**PC 44:9**

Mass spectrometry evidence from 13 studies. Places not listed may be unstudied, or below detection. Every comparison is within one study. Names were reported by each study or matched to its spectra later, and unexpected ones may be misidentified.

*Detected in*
kidney (Mus musculus): 2 studies
basal ganglia (Mus musculus): 2 studies
cerebellum (Mus musculus): 2 studies
cerebral cortex (Mus musculus): 2 studies
hippocampus (Mus musculus): 2 studies
hypothalamus (Mus musculus): 2 studies
medulla (Mus musculus): 2 studies
midbrain (Mus musculus): 2 studies
olfactory bulb (Mus musculus): 2 studies
pons (Mus musculus): 2 studies
thalamus (Mus musculus): 2 studies
cultured cells (Trypanosoma brucei brucei): 2 studies
skeletal muscle (Danio rerio): 1 study
BT-549 cells (Homo sapiens): 1 study
A375 cells (Homo sapiens): 1 study
MIA PaCa-2 cells (Homo sapiens): 1 study
lung airways (Mus musculus): 1 study
brain (Mus musculus): 1 study
spinal cord (Mus musculus): 1 study
mPDAC1 cells (Mus musculus): 1 study
pancreatic cancer cells (Mus musculus): 1 study

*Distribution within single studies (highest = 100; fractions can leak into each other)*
Mus musculus: olfactory bulb 100, cerebellum 89, cerebral cortex 78, basal ganglia 77, down to thalamus 29

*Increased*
house dust mite sensitization vs saline, filtered air — microdissected lung airways of adult male BALB/c mice — 2.1× (n=8)

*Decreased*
alpha-eleostearic acid (50 uM, 24 h) vs vehicle, in RPMI — mouse pancreatic ductal adenocarcinoma mPDAC1 cells cultured in RPMI — 1.7× (n=3)
lipid-depleted vs lipid-replete serum, in RPMI — KrasG12D; Trp53-null mouse pancreatic ductal adenocarcinoma cells (mPDAC1) cultured in RPMI-1640 — 1.9× (n=3)
Cre-positive (Myrf loss) vs Cre-negative, 12 weeks after tamoxifen — spinal cord of Plp1-iCKO-Myrf mice — 3.2× (n=5)
Cre-positive (Myrf loss) vs Cre-negative, 18 weeks after tamoxifen — spinal cord of Plp1-iCKO-Myrf mice — 3× (n=8)